Title: Ddx20 (Probable ATP-dependent RNA helicase DDX20) in Rattus norvegicus [F1MAM8]

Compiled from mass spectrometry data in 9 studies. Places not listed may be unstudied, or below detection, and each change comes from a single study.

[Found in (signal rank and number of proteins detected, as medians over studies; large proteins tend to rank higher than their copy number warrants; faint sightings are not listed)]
• heart primordium	rank 1300 of 7200 (1 study)
• cultured neuronal cells	rank 1300 of 6300 (1 study)
• spermatids	rank 1100 of 4200 (1 study)
• spermatocytes	rank 1200 of 4300 (1 study)
• primitive heart tube	rank 1800 of 7100 (1 study)
• kidney	rank 2500 of 5100 (1 study)
• testis	rank 3000 of 5600 (1 study)
• Sertoli cells	rank 2900 of 4400 (1 study)
• R28 cells	rank 2800 of 4200 (1 study)
• INS-1E cells	rank 4800 of 10000 (1 study)
• NR8383 cells	rank 4100 of 6000 (1 study)

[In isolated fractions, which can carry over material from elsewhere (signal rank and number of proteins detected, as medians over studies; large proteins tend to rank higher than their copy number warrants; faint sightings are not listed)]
• liver, microsomes	rank 1100 of 5400 (1 study)

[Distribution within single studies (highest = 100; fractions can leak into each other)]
• fractions of INS-1E cells: nucleus 100, membranes 98, whole 55, cytoplasm 41

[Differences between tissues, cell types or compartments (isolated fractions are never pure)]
• Rattus norvegicus INS-1E cells | cytoplasm vs total lysate | 1.7x lower (n=3)
• Rattus norvegicus INS-1E cells | nucleus vs total lysate | 1.6x higher (n=3)

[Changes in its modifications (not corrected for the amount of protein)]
• S672 phosphorylation (F1MAM8): differentiated rat L6 myotubes | hyperosmotic stress vs untreated | 2.1x lower (n=3)